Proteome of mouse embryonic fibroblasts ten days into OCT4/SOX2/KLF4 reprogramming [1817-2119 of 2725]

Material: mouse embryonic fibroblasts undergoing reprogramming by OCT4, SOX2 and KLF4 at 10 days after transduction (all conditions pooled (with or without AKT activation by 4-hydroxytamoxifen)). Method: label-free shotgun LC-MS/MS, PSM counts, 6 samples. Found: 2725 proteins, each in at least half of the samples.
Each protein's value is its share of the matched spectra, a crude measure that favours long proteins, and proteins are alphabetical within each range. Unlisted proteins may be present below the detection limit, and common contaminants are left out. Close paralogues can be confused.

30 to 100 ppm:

| gene | accession | description |
| --- | --- | --- |
| Abr | Q5SSL4 | Active breakpoint cluster region-related protein |
| Acot13 | Q9CQR4 | Acyl-coenzyme A thioesterase 13 |
| Acox1 | Q9R0H0 | Peroxisomal acyl-coenzyme A oxidase 1 |
| Acp6 | Q8BP40 | Lysophosphatidic acid phosphatase type 6 |
| Acsf2 | Q8VCW8 | Medium-chain acyl-CoA ligase ACSF2, mitochondrial |
| Acsl1 | P41216 | Long-chain-fatty-acid--CoA ligase 1 |
| Adpgk | Q8VDL4 | ADP-dependent glucokinase |
| Afg3l2 | Q8JZQ2 | Mitochondrial inner membrane m-AAA protease component AFG3L2 |
| Aida | Q8C4Q6 | Axin interactor, dorsalization-associated protein |
| Alg5 | Q9DB25 | Dolichyl-phosphate beta-glucosyltransferase |
| Ank3 | G5E8K5 | Ankyrin-3 |
| Ap3s1 | Q9DCR2 | AP-3 complex subunit sigma-1 |
| Arhgef2 | Q60875 | Rho guanine nucleotide exchange factor 2 |
| Arih1 | Q9Z1K5 | E3 ubiquitin-protein ligase ARIH1 |
| Arpc1a | Q9R0Q6 | Actin-related protein 2/3 complex subunit 1A |
| Arsb | P50429 | Arylsulfatase B |
| Asap2 | Q7SIG6 | Arf-GAP with SH3 domain, ANK repeat and PH domain-containing protein 2 |
| Atad3a | Q925I1 | ATPase family AAA domain-containing protein 3A |
| Atg7 | Q9D906 | Ubiquitin-like modifier-activating enzyme ATG7 |
| B2m | P01887 | Beta-2-microglobulin |
| Babam2 | Q8K3W0 | BRISC and BRCA1-A complex member 2 |
| Bag1 | Q60739 | BAG family molecular chaperone regulator 1 |
| Bin1 | O08539 | Myc box-dependent-interacting protein 1 |
| Bphl | Q8R164 | Serine hydrolase BPHL |
| Brox | Q8K2Q7 | BRO1 domain-containing protein BROX |
| Bst2 | Q8R2Q8 | Bone marrow stromal antigen 2 |
| Bud31 | Q6PGH1 | Protein BUD31 homolog |
| Carm1 | Q9WVG6 | Histone-arginine methyltransferase CARM1 |
| Casp6 | O08738 | Caspase-6 |
| Cavin3 | Q91VJ2 | Caveolae-associated protein 3 |
| Cd47 | Q61735 | Leukocyte surface antigen CD47 |
| Cdk9 | Q99J95 | Cyclin-dependent kinase 9 |
| Cers2 | Q924Z4 | Ceramide synthase 2 |
| Ces1d | Q8VCT4 | Carboxylesterase 1D |
| Chchd3 | Q9CRB9 | MICOS complex subunit Mic19 |
| Chd2 | E9PZM4 | Chromodomain-helicase-DNA-binding protein 2 |
| Cherp | Q8CGZ0 | Calcium homeostasis endoplasmic reticulum protein |
| Chmp3 | Q9CQ10 | Charged multivesicular body protein 3 |
| Chmp5 | Q9D7S9 | Charged multivesicular body protein 5 |
| Clasp1 | Q80TV8 | CLIP-associating protein 1 |
| Clpp | O88696 | ATP-dependent Clp protease proteolytic subunit, mitochondrial |
| Cnbp | P53996 | CCHC-type zinc finger nucleic acid binding protein |
| Cnot9 | Q9JKY0 | CCR4-NOT transcription complex subunit 9 |
| Cobl | Q5NBX1 | Protein cordon-bleu |
| Col11a1 | Q61245 | Collagen alpha-1(XI) chain |
| Col4a1 | P02463 | Collagen alpha-1(IV) chain |
| Col4a2 | P08122 | Collagen alpha-2(IV) chain |
| Commd2 | Q8BXC6 | COMM domain-containing protein 2 |
| Crkl | P47941 | Crk-like protein |
| Crot | Q9DC50 | Peroxisomal carnitine O-octanoyltransferase |
| Csrp2 | P97314 | Cysteine and glycine-rich protein 2 |
| Cxadr | P97792 | Coxsackievirus and adenovirus receptor homolog |
| Czib | Q8BHG2 | CXXC motif containing zinc binding protein |
| Dbt | P53395 | Lipoamide acyltransferase component of branched-chain alpha-keto acid dehydrogenase complex, mitochondrial |
| Dcps | Q9DAR7 | m7GpppX diphosphatase |
| Dctn3 | Q9Z0Y1 | Dynactin subunit 3 |
| Dctn4 | Q8CBY8 | Dynactin subunit 4 |
| Dcxr | Q91X52 | L-xylulose reductase |
| Dglucy | Q8BH86 | D-glutamate cyclase, mitochondrial |
| Dhcr7 | O88455 | 7-dehydrocholesterol reductase |
| Dhx29 | Q6PGC1 | ATP-dependent RNA helicase DHX29 |
| Dhx36 | Q8VHK9 | ATP-dependent DNA/RNA helicase DHX36 |
| Dlg1 | Q811D0 | Disks large homolog 1 |
| Dnajc7 | Q9QYI3 | DnaJ homolog subfamily C member 7 |
| Dock1 | Q8BUR4 | Dedicator of cytokinesis protein 1 |
| Dock11 | A2AF47 | Dedicator of cytokinesis protein 11 |
| Dpp4 | P28843 | Dipeptidyl peptidase 4 |
| Dpy19l1 | A6X919 | Protein C-mannosyl-transferase DPY19L1 |
| Dusp3 | Q9D7X3 | Dual specificity protein phosphatase 3 |
| Ebp | P70245 | 3-beta-hydroxysteroid-Delta(8),Delta(7)-isomerase |
| Edf1 | Q9JMG1 | Endothelial differentiation-related factor 1 |
| Efl1 | Q8C0D5 | Elongation factor-like GTPase 1 |
| Ehbp1l1 | Q99MS7 | EH domain-binding protein 1-like protein 1 |
| Eif2b5 | Q8CHW4 | Translation initiation factor eIF2B subunit epsilon |
| Eif3j1 | Q3UGC7 | Eukaryotic translation initiation factor 3 subunit J-A |
| Emc2 | Q9CRD2 | ER membrane protein complex subunit 2 |
| Emc3 | Q99KI3 | ER membrane protein complex subunit 3 |
| Eps8 | Q08509 | Epidermal growth factor receptor kinase substrate 8 |
| Erap1 | Q9EQH2 | Endoplasmic reticulum aminopeptidase 1 |
| Erc2 | Q6PH08 | ERC protein 2 |
| Ergic3 | Q9CQE7 | Endoplasmic reticulum-Golgi intermediate compartment protein 3 |
| Ermp1 | Q3UVK0 | Endoplasmic reticulum metallopeptidase 1 |
| Fabp7 | P51880 | Fatty acid-binding protein, brain |
| Fam98a | Q3TJZ6 | Protein FAM98A |
| Fau | P62862 | Ubiquitin-like FUBI-ribosomal protein eS30 fusion protein |
| Fbln2 | P37889 | Fibulin-2 |
| Fbxo22 | Q78JE5 | F-box only protein 22 |
| Fbxo6 | Q9QZN4 | F-box only protein 6 |
| Fcho2 | Q3UQN2 | F-BAR domain only protein 2 |
| Fen1 | P39749 | Flap endonuclease 1 |
| Fmr1 | P35922 | Fragile X messenger ribonucleoprotein 1 |
| Fndc3b | Q6NWW9 | Fibronectin type III domain-containing protein 3B |
| Fnta | Q61239 | Protein farnesyltransferase/geranylgeranyltransferase type-1 subunit alpha |
| Fsip2 | A2ARZ3 | Fibrous sheath-interacting protein 2 |
| Galnt1 | O08912 | Polypeptide N-acetylgalactosaminyltransferase 1 |
| Gar1 | Q9CY66 | H/ACA ribonucleoprotein complex subunit 1 |
| Gbe1 | Q9D6Y9 | 1,4-alpha-glucan-branching enzyme |
| Gbp2 | Q9Z0E6 | Guanylate-binding protein 2 |
| Git1 | Q68FF6 | ARF GTPase-activating protein GIT1 |
| Gla | P51569 | Alpha-galactosidase A |
| Gmppa | Q922H4 | Mannose-1-phosphate guanylyltransferase regulatory subunit alpha |
| Golga2 | Q921M4 | Golgin subfamily A member 2 |
| Golm1 | Q91XA2 | Golgi membrane protein 1 |
| Gsk3a | Q2NL51 | Glycogen synthase kinase-3 alpha |
| H2-K1 | P01901 | H-2 class I histocompatibility antigen, K-B alpha chain |
| Hacd3 | Q8K2C9 | Very-long-chain (3R)-3-hydroxyacyl-CoA dehydratase 3 |
| Hmbs | P22907 | Porphobilinogen deaminase |
| Hmox2 | O70252 | Heme oxygenase 2 |
| Hras | Q61411 | GTPase HRas |
| Hspg2 | Q05793 | Basement membrane-specific heparan sulfate proteoglycan core protein |
| Hypk | Q9CR41 | Huntingtin-interacting protein K |
| Iah1 | Q9DB29 | Isoamyl acetate-hydrolyzing esterase 1 homolog |
| Ifit3 | Q64345 | Interferon-induced protein with tetratricopeptide repeats 3 |
| Impact | O55091 | Protein IMPACT |
| Inppl1 | Q6P549 | Phosphatidylinositol 3,4,5-trisphosphate 5-phosphatase 2 |
| Iscu | Q9D7P6 | Iron-sulfur cluster assembly enzyme ISCU |
| Isyna1 | Q9JHU9 | Inositol-3-phosphate synthase 1 |
| Itpr2 | Q9Z329 | Inositol 1,4,5-trisphosphate-gated calcium channel ITPR2 |
| Jpt1 | P97825 | Jupiter microtubule associated homolog 1 |
| Kcmf1 | Q80UY2 | E3 ubiquitin-protein ligase KCMF1 |
| Krt18 | P05784 | Keratin, type I cytoskeletal 18 |
| Lamb1 | P02469 | Laminin subunit beta-1 |
| Lamtor3 | O88653 | Ragulator complex protein LAMTOR3 |
| Lrrc40 | Q9CRC8 | Leucine-rich repeat-containing protein 40 |
| Lrrfip2 | Q91WK0 | Leucine-rich repeat flightless-interacting protein 2 |
| Lsm12 | Q9D0R8 | Protein LSM12 |
| Luc7l | Q9CYI4 | Putative RNA-binding protein Luc7-like 1 |
| Lypla2 | Q9WTL7 | Acyl-protein thioesterase 2 |
| Map1lc3b | Q9CQV6 | Microtubule-associated protein 1 light chain 3 beta |
| Map1s | Q8C052 | Microtubule-associated protein 1S |
| Mapk14 | P47811 | Mitogen-activated protein kinase 14 |
| Mapk9 | Q9WTU6 | Mitogen-activated protein kinase 9 |
| Mapre3 | Q6PER3 | Microtubule-associated protein RP/EB family member 3 |
| Mcfd2 | Q8K5B2 | Multiple coagulation factor deficiency protein 2 homolog |
| Mcu | Q3UMR5 | Calcium uniporter protein, mitochondrial |
| Metap2 | O08663 | Methionine aminopeptidase 2 |
| Mindy1 | Q76LS9 | Ubiquitin carboxyl-terminal hydrolase MINDY-1 |
| Mpdu1 | Q9R0Q9 | Mannose-P-dolichol utilization defect 1 protein |
| Mprip | P97434 | Myosin phosphatase Rho-interacting protein |
| Mrtfb | P59759 | Myocardin-related transcription factor B |
| Mta2 | Q9R190 | Metastasis-associated protein MTA2 |
| Mtch1 | Q791T5 | Mitochondrial carrier homolog 1 |
| Mtx1 | P47802 | Metaxin-1 |
| Naa11 | Q3UX61 | N-alpha-acetyltransferase 11 |
| Nae1 | Q8VBW6 | NEDD8-activating enzyme E1 regulatory subunit |
| Nat10 | Q8K224 | RNA cytidine acetyltransferase |
| Ncapd2 | Q8K2Z4 | Condensin complex subunit 1 |
| Ncbp1 | Q3UYV9 | Nuclear cap-binding protein subunit 1 |
| Ncdn | Q9Z0E0 | Neurochondrin |
| Nceh1 | Q8BLF1 | Neutral cholesterol ester hydrolase 1 |
| Ndufa11 | Q9D8B4 | NADH dehydrogenase [ubiquinone] 1 alpha subcomplex subunit 11 |
| Ndufa3 | Q9CQ91 | NADH dehydrogenase [ubiquinone] 1 alpha subcomplex subunit 3 |
| Ndufb1 | P0DN34 | NADH dehydrogenase [ubiquinone] 1 beta subcomplex subunit 1 |
| Ndufb10 | Q9DCS9 | NADH dehydrogenase [ubiquinone] 1 beta subcomplex subunit 10 |
| Ndufb8 | Q9D6J5 | NADH dehydrogenase [ubiquinone] 1 beta subcomplex subunit 8, mitochondrial |
| Ndufs7 | Q9DC70 | NADH dehydrogenase [ubiquinone] iron-sulfur protein 7, mitochondrial |
| Nfu1 | Q9QZ23 | NFU1 iron-sulfur cluster scaffold homolog, mitochondrial |
| Nmral1 | Q8K2T1 | NmrA-like family domain-containing protein 1 |
| Nras | P08556 | GTPase NRas |
| Nudcd1 | Q6PIP5 | NudC domain-containing protein 1 |
| Nudt2 | P56380 | Bis(5'-nucleosyl)-tetraphosphatase [asymmetrical] |
| Nudt3 | Q9JI46 | Diphosphoinositol polyphosphate phosphohydrolase 1 |
| Nup160 | Q9Z0W3 | Nuclear pore complex protein Nup160 |
| Oga | Q9EQQ9 | Protein O-GlcNAcase |
| Opa1 | P58281 | Dynamin-like GTPase OPA1, mitochondrial |
| Pabpn1 | Q8CCS6 | Polyadenylate-binding protein 2 |
| Parp9 | Q8CAS9 | Protein mono-ADP-ribosyltransferase PARP9 |
| Pbdc1 | Q9D0B6 | Protein PBDC1 |
| Pcyt1a | P49586 | Choline-phosphate cytidylyltransferase A |
| Pdcd5 | P56812 | Programmed cell death protein 5 |
| Pdcl3 | Q8BVF2 | Phosducin-like protein 3 |
| Pde4dip | Q80YT7 | Myomegalin |
| Pds5a | Q6A026 | Sister chromatid cohesion protein PDS5 homolog A |
| Pds5b | Q4VA53 | Sister chromatid cohesion protein PDS5 homolog B |
| Phf5a | P83870 | PHD finger-like domain-containing protein 5A |
| Phldb2 | Q8K1N2 | Pleckstrin homology-like domain family B member 2 |
| Pigk | Q9CXY9 | GPI-anchor transamidase |
| Pigs | Q6PD26 | GPI-anchor transamidase component PIGS |
| Pik3r4 | Q8VD65 | Phosphoinositide 3-kinase regulatory subunit 4 |
| Pin1 | Q9QUR7 | Peptidyl-prolyl cis-trans isomerase NIMA-interacting 1 |
| Pir | Q9D711 | Pirin |
| Plekho2 | Q8K124 | Pleckstrin homology domain-containing family O member 2 |
| Pmpcb | Q9CXT8 | Mitochondrial-processing peptidase subunit beta |
| Pmvk | Q9D1G2 | Phosphomevalonate kinase |
| Poglut1 | Q8BYB9 | Protein O-glucosyltransferase 1 |
| Pol | P10400 | Retrovirus-related Pol polyprotein |
| Ppa2 | Q91VM9 | Inorganic pyrophosphatase 2, mitochondrial |
| Ppfia2 | Q8BSS9 | Liprin-alpha-2 |
| Ppil1 | Q9D0W5 | Peptidyl-prolyl cis-trans isomerase-like 1 |
| Ppm1b | P36993 | Protein phosphatase 1B |
| Ppm1g | Q61074 | Protein phosphatase 1G |
| Ppp1r14b | Q62084 | Protein phosphatase 1 regulatory subunit 14B |
| Ppp1r2 | Q9DCL8 | Protein phosphatase inhibitor 2 |
| Ppp1r9b | Q6R891 | Neurabin-2 |
| Ppp2r5e | Q61151 | Serine/threonine-protein phosphatase 2A 56 kDa regulatory subunit epsilon isoform |
| Ppp4c | P97470 | Serine/threonine-protein phosphatase 4 catalytic subunit |
| Prkcd | P28867 | Protein kinase C delta type |
| Prmt5 | Q8CIG8 | Protein arginine N-methyltransferase 5 |
| Prrc2c | Q3TLH4 | Protein PRRC2C |
| Psmb7 | P70195 | Proteasome subunit beta type-7 |
| Psph | Q99LS3 | Phosphoserine phosphatase |
| Ptgis | O35074 | Prostacyclin synthase |
| Ptpn9 | O35239 | Tyrosine-protein phosphatase non-receptor type 9 |
| Pum2 | Q80U58 | Pumilio homolog 2 |
| Q6PIU9 | Q6PIU9 | Uncharacterized protein FLJ45252 homolog |
| Q8C3W1 | Q8C3W1 | Uncharacterized protein C1orf198 homolog |
| Q9D937 | Q9D937 | Uncharacterized protein C11orf98 homolog |
| Rab9a | Q9R0M6 | Ras-related protein Rab-9A |
| Rabgap1 | A2AWA9 | Rab GTPase-activating protein 1 |
| Ranbp3 | Q9CT10 | Ran-binding protein 3 |
| Rbm25 | B2RY56 | RNA-binding protein 25 |
| Rbx1 | P62878 | E3 ubiquitin-protein ligase RBX1 |
| Rcc1 | Q8VE37 | Regulator of chromosome condensation |
| Rdh10 | Q8VCH7 | Retinol dehydrogenase 10 |
| Relch | Q148V7 | RAB11-binding protein RELCH |
| Renbp | P82343 | N-acylglucosamine 2-epimerase |
| Rheb | Q921J2 | GTP-binding protein Rheb |
| Rhoq | Q8R527 | Rho-related GTP-binding protein RhoQ |
| Ric8a | Q3TIR3 | Chaperone Ric-8A |
| Rnf13 | O54965 | E3 ubiquitin-protein ligase RNF13 |
| Rnps1 | Q99M28 | RNA-binding protein with serine-rich domain 1 |
| Rpa1 | Q8VEE4 | Replication protein A 70 kDa DNA-binding subunit |
| Rpa2 | Q62193 | Replication protein A 32 kDa subunit |
| Rpl22l1 | Q9D7S7 | Ribosomal protein eL22-like 1 |
| Rpl29 | P47915 | Large ribosomal subunit protein eL29 |
| Rprd1b | Q9CSU0 | Regulation of nuclear pre-mRNA domain-containing protein 1B |
| Saal1 | Q9D2C2 | Protein SAAL1 |
| Scamp1 | Q8K021 | Secretory carrier-associated membrane protein 1 |
| Scd1 | P13516 | Acyl-CoA desaturase 1 |
| Setx | A2AKX3 | Probable helicase senataxin |
| Sf3b5 | Q923D4 | Splicing factor 3B subunit 5 |
| Sgo2a | Q7TSY8 | Shugoshin 2A |
| Sil1 | Q9EPK6 | Nucleotide exchange factor SIL1 |
| Skt | A2AQ25 | Sickle tail protein |
| Slc12a4 | Q9JIS8 | Solute carrier family 12 member 4 |
| Slc27a3 | O88561 | Long-chain fatty acid transport protein 3 |
| Slk | O54988 | STE20-like serine/threonine-protein kinase |
| Smad2 | Q62432 | Mothers against decapentaplegic homolog 2 |
| Smc4 | Q8CG47 | Structural maintenance of chromosomes protein 4 |
| Smg1 | Q8BKX6 | Serine/threonine-protein kinase SMG1 |
| Snrnp40 | Q6PE01 | U5 small nuclear ribonucleoprotein 40 kDa protein |
| Son | Q9QX47 | Protein SON |
| Sorbs3 | Q9R1Z8 | Vinexin |
| Sptlc2 | P97363 | Serine palmitoyltransferase 2 |
| Srrm1 | Q52KI8 | Serine/arginine repetitive matrix protein 1 |
| Ssbp1 | Q9CYR0 | Single-stranded DNA-binding protein, mitochondrial |
| Stam2 | O88811 | Signal transducing adapter molecule 2 |
| Sts | P50427 | Steryl-sulfatase |
| Suclg2 | Q9Z2I8 | Succinate--CoA ligase [GDP-forming] subunit beta, mitochondrial |
| Sumo2 | P61957 | Small ubiquitin-related modifier 2 |
| Sumo3 | Q9Z172 | Small ubiquitin-related modifier 3 |
| Surf6 | P70279 | Surfeit locus protein 6 |
| Syne1 | Q6ZWR6 | Nesprin-1 |
| Synrg | Q5SV85 | Synergin gamma |
| Tapbp | Q9R233 | Tapasin |
| Tbc1d9b | Q5SVR0 | TBC1 domain family member 9B |
| Tgtp2 | Q3T9E4 | T-cell-specific guanine nucleotide triphosphate-binding protein 2 |
| Thumpd1 | Q99J36 | THUMP domain-containing protein 1 |
| Tiprl | Q8BH58 | TIP41-like protein |
| Tmco1 | Q921L3 | Calcium load-activated calcium channel |
| Tmed5 | Q9CXE7 | Transmembrane emp24 domain-containing protein 5 |
| Tmem165 | P52875 | Putative divalent cation/proton antiporter TMEM165 |
| Tmem167a | Q9CR64 | Protein kish-A |
| Tmx4 | Q8C0L0 | Thioredoxin-related transmembrane protein 4 |
| Tnpo3 | Q6P2B1 | Transportin-3 |
| Tns3 | Q5SSZ5 | Tensin-3 |
| Tollip | Q9QZ06 | Toll-interacting protein |
| Tomm22 | Q9CPQ3 | Mitochondrial import receptor subunit TOM22 homolog |
| Tor1aip2 | Q8BYU6 | Torsin-1A-interacting protein 2 |
| Trappc3 | O55013 | Trafficking protein particle complex subunit 3 |
| Trip10 | Q8CJ53 | Cdc42-interacting protein 4 |
| Trrap | Q80YV3 | Transformation/transcription domain-associated protein |
| Tsc22d1 | P62500 | TSC22 domain family protein 1 |
| Tsc22d4 | Q9EQN3 | TSC22 domain family protein 4 |
| Tsg101 | Q61187 | Tumor susceptibility gene 101 protein |
| Ubfd1 | Q78JW9 | Ubiquitin domain-containing protein UBFD1 |
| Ubl4a | P21126 | Ubiquitin-like protein 4A |
| Ubtf | P25976 | Nucleolar transcription factor 1 |
| Ubxn1 | Q922Y1 | UBX domain-containing protein 1 |
| Ufd1 | P70362 | Ubiquitin recognition factor in ER-associated degradation protein 1 |
| Ufl1 | Q8CCJ3 | E3 UFM1-protein ligase 1 |
| Usp47 | Q8BY87 | Ubiquitin carboxyl-terminal hydrolase 47 |
| Vac14 | Q80WQ2 | Protein VAC14 homolog |
| Vps25 | Q9CQ80 | Vacuolar protein-sorting-associated protein 25 |
| Vps28 | Q9D1C8 | Vacuolar protein sorting-associated protein 28 homolog |
| Vps36 | Q91XD6 | Vacuolar protein-sorting-associated protein 36 |
| Vps4a | Q8VEJ9 | Vacuolar protein sorting-associated protein 4A |
| Vta1 | Q9CR26 | Vacuolar protein sorting-associated protein VTA1 homolog |
| Wasf2 | Q8BH43 | Actin-binding protein WASF2 |
| Washc4 | Q3UMB9 | WASH complex subunit 4 |
| Wbp2 | P97765 | WW domain-binding protein 2 |
| Wdr18 | Q4VBE8 | WD repeat-containing protein 18 |
| Wdr82 | Q8BFQ4 | WD repeat-containing protein 82 |
| Xpo7 | Q9EPK7 | Exportin-7 |
| Xrcc5 | P27641 | X-ray repair cross-complementing protein 5 |
| Xrcc6 | P23475 | X-ray repair cross-complementing protein 6 |
| Yap1 | P46938 | Transcriptional coactivator YAP1 |
| Yipf5 | Q9EQQ2 | Protein YIPF5 |
| Ythdf2 | Q91YT7 | YTH domain-containing family protein 2 |
| Ythdf3 | Q8BYK6 | YTH domain-containing family protein 3 |
| Zbp1 | Q9QY24 | Z-DNA-binding protein 1 |
| Zc3h15 | Q3TIV5 | Zinc finger CCCH domain-containing protein 15 |
| Zfr | O88532 | Zinc finger RNA-binding protein |